# TG 16:0_38:3

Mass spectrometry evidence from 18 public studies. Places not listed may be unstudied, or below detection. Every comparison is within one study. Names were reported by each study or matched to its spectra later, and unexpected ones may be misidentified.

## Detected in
* blood plasma (Homo sapiens) [4 studies]
* liver (Mus musculus) [2 studies]
* blood serum (Bos taurus) [1 study]
* blood serum (Homo sapiens) [1 study]
* umbilical cord blood plasma (Homo sapiens) [1 study]
* MCF-7 cells (Homo sapiens) [1 study]
* T-47D cells (Homo sapiens) [1 study]
* feces (Homo sapiens) [1 study]
* A549 cells (Homo sapiens) [1 study]
* T3M4 cells (Homo sapiens) [1 study]
* bone marrow-derived macrophages (Mus musculus) [1 study]
* liver tumor (Mus musculus) [1 study]
* blood plasma (Mus musculus) [1 study]
* white adipose tissue (Myotis lucifugus) [1 study]
* liver (Rattus norvegicus) [1 study]

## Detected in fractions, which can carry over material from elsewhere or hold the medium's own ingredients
* SH-SY5Y cells, endolysosomes (Homo sapiens) [1 study]

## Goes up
* bone marrow-derived macrophages from male C57BL/6J mice | acetylated LDL preload vs untreated | 21x (n=4)
* bone marrow-derived macrophages from male C57BL/6J mice | TLR3 ligand (48 h) vs untreated | 23x (n=4)
* bone marrow-derived macrophages from male C57BL/6J mice | TLR4 ligand (48 h) vs untreated | 34x (n=4)
* bone marrow-derived macrophages from male C57BL/6J mice | TLR7 ligand (48 h) vs untreated | 1.8x (n=4); this study has 5 more such comparisons
* bone marrow-derived macrophages differentiated in culture from C57BL/6J mice | TLR3 ligand (24 h) vs untreated | 3.6x (n=4)
* bone marrow-derived macrophages differentiated in culture from C57BL/6J mice | TLR4 ligand (24 h) vs untreated | 2.5x (n=4)
* bone marrow-derived macrophages differentiated in culture from C57BL/6J mice | TLR3 ligand (48 h) vs untreated | 19x (n=4)
* bone marrow-derived macrophages differentiated in culture from C57BL/6J mice | TLR4 ligand (48 h) vs untreated | 10x (n=4)
* bone marrow-derived macrophages differentiated in culture from C57BL/6J mice | TLR7 ligand (48 h) vs untreated | 2.4x (n=4)
* bone marrow-derived macrophages from C57BL/6J mice | TLR2 ligand (48 h) vs untreated, wild type | 1.9x (n=4)
* bone marrow-derived macrophages from C57BL/6J mice | TLR3 ligand (48 h) vs untreated, wild type | 12x (n=3)
* bone marrow-derived macrophages from C57BL/6J mice | TLR4 ligand (48 h) vs untreated, wild type | 12x (n=4)
* bone marrow-derived macrophages from C57BL/6J mice | TLR2 ligand (48 h) vs untreated, TRIF knockout | 1.6x (n=4); this study has 2 more such comparisons
* bone marrow-derived macrophages from C57BL/6J mice | TLR2 ligand (48 h) vs untreated | 1.6x (n=4)
* bone marrow-derived macrophages from C57BL/6J mice | TLR3 ligand (48 h) vs untreated | 27x (n=4)
* bone marrow-derived macrophages from C57BL/6J mice | TLR4 ligand (48 h) vs untreated | 13x (n=4)
* bone marrow-derived macrophages from C57BL/6J mice | TLR7 ligand (48 h) vs untreated | 6x (n=4); this study has 2 more such comparisons
* bone marrow-derived macrophages from C57BL/6J mice, wild-type | interferon-gamma vs untreated | 1.7x (n=4)
* bone marrow-derived macrophages from C57BL/6J mice, wild-type | TLR3 ligand vs untreated | 9.1x (n=4)
* bone marrow-derived macrophages from C57BL/6J mice, wild-type | TLR4 ligand vs untreated | 3.7x (n=4)
* bone marrow-derived macrophages from C57BL/6J mice, wild-type | TLR4 ligand plus interferon-gamma vs untreated | 13x (n=4); this study has 2 more such comparisons
* liver of adult male C57BL/6N mice | high fat diet vs control diet, both PBS injected | 7.6x (n=4)
* human MCF-7 breast cancer cells | giredestrant (7 days) vs DMSO | 2x (n=4)
* human MCF-7 breast cancer cells | giredestrant (1 nM, 7 days) vs DMSO | 2.1x (n=4)
* human MCF-7 breast cancer cells | palbociclib (200 nM, 7 days) vs DMSO | 2.4x (n=4)
* human MCF-7 breast cancer cells | giredestrant plus palbociclib (7 days) vs DMSO | 7x (n=4)